## Kinesin-like protein (KIFC1), Gallus gallus [A0A8V0XHD4]

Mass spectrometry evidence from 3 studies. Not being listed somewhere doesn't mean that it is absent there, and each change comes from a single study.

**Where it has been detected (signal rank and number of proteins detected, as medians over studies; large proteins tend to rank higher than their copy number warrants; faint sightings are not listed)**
DT40 cells	rank 550 of 5100 (2 studies, 540 to 550)
chondrogenic micromass culture	rank 3200 of 5900 (1 study)

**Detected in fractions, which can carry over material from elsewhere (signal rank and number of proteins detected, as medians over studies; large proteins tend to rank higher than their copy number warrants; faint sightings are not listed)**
DT40 cells, chromatin	rank 230 of 4200 (1 study)

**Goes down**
day 15 vs day 1 of chondrogenic culture — chondrogenic micromass cultures from chicken embryonic limb bud chondroprogenitor cells — quantified only in Day 1 (n=3)
day 6 vs day 1 of chondrogenic culture — chondrogenic micromass cultures from chicken embryonic limb bud chondroprogenitor cells — 5.2x (n=3)